== Chlorocebus sabaeus DNA primase (A0A0D9QY97) ==

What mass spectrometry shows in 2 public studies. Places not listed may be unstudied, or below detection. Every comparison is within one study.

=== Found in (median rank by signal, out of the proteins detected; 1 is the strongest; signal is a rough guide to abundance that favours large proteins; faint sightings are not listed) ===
  COS-7 cells  no. 2100 of 7900 (1 study)
  Vero E6 cells  no. 2600 of 6100 (1 study)
  Vero E6 cells (Chlorocebus sabaeus with Severe acute respiratory syndrome coronavirus 2)  no. 2900 of 6100 (1 study)